## RPS17B Small ribosomal subunit protein eS17y, Arabidopsis thaliana

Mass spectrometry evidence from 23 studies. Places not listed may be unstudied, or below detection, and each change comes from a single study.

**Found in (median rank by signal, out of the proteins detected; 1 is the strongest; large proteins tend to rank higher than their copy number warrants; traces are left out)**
  embryo  #47 of 1900 (1 study)
  whole plant  #190 of 4900 (3 studies, 160 to 5800)
  seed  #260 of 1400 (1 study)
  seedling  #600 of 4100 (8 studies, middle half 510 to 1000)
  seedling (Arabidopsis thaliana with Actinacidiphila bryophytorum)  #650 of 2400 (1 study)
  seedling (Arabidopsis thaliana with Actinacidiphila cocklensis)  #820 of 2400 (1 study)
  leaf  #1300 of 3100 (5 studies, 380 to 1500)
  rosette  #2100 of 4600 (2 studies, 2000 to 2300)
  shoot  #3200 of 6100 (2 studies, 2700 to 3600)
  root  #4600 of 7600 (3 studies, 3900 to 4600)

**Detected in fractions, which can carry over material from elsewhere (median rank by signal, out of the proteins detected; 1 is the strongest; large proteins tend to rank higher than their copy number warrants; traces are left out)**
  cultured cells, clathrin-coated vesicles  #280 of 3400 (1 study)

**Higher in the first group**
  top1top2 double knockout vs wild type Col-0, in endogenous peptides extracted from leaves of 6-week-old Arabidopsis thaliana plants: 4.2-fold (n=3)
  72 h white light vs 0 h (etiolated), in whole seedlings of Arabidopsis thaliana Col-0 grown 3 days in the dark: 1.5-fold (n=3)
  96 h white light vs 0 h (etiolated), in whole seedlings of Arabidopsis thaliana Col-0 grown 3 days in the dark: 1.8-fold (n=3)